== rpsK Small ribosomal subunit protein uS11 in Bacteroides thetaiotaomicron [Q8A4A0] ==

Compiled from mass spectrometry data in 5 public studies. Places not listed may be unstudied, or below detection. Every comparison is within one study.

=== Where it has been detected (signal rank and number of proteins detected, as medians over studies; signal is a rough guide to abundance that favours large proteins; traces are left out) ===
  cultured cells; rank 110 of 1900 (4 studies, 60 to 920)
  cultured cells (Bacteroides thetaiotaomicron with Agathobacter rectalis); rank 140 of 2000 (1 study)

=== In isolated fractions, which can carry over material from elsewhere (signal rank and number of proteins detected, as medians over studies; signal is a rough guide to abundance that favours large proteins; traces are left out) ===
  cultured cells, membranes; rank 9 of 3200 (1 study)

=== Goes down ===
  whole cells of Bacteroides thetaiotaomicron VPI-5482 | rokA deletion in ppGpp0 background vs ppGpp0 alone | 1.8-fold (n=6)